# Cenpi (Centromere protein I) in Mus musculus

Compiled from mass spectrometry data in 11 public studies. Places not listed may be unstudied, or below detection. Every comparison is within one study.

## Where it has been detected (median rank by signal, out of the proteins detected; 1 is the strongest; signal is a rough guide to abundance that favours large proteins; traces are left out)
calvaria  #750 of 4600 (1 study)
forearm bone  #3200 of 6400 (1 study)
pelvis  #3300 of 6100 (1 study)
lung neutrophils  #2700 of 4200 (1 study)
spermatocytes  #4300 of 7000 (1 study)
γδT17 cells  #4100 of 6100 (1 study)
T cells  #5200 of 7400 (1 study)
MIN6 cells  #5500 of 8300 (1 study)

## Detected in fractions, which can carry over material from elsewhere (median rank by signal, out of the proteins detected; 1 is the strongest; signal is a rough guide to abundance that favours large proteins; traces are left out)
embryonic stem cells, chromatin  #800 of 6100 (2 studies, 650 to 940)

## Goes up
anti-CD40 + IL-4 (40 h) vs naive [B cells purified from lymph nodes of adult C57BL/6 mice]: 7.1-fold (n=3)
anti-IgM + anti-CD40 (40 h) vs naive [B cells purified from lymph nodes of adult C57BL/6 mice]: 4.8-fold (n=3)
anti-IgM + anti-CD40 + IL-4 (40 h) vs naive [B cells purified from lymph nodes of adult C57BL/6 mice]: 7-fold (n=3)
anti-IgM + IL-4 (40 h) vs naive [B cells purified from lymph nodes of adult C57BL/6 mice]: 9.3-fold (n=3)
2i + LIF medium vs serum + LIF medium [chromatin purified by SPACE from 46C mouse embryonic stem cells]: 1.8-fold (n=2)
zygotene vs leptotene spermatocytes [sorted male germ cells from mouse testis]: 2.2-fold (n=3)

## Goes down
TLR9 ligand added vs none, in wild-type B cells stimulated with anti-IgM and anti-CD40 [splenic CD23+ B cells from mice, purified and stimulated in vitro]: 1.3-fold (n=4)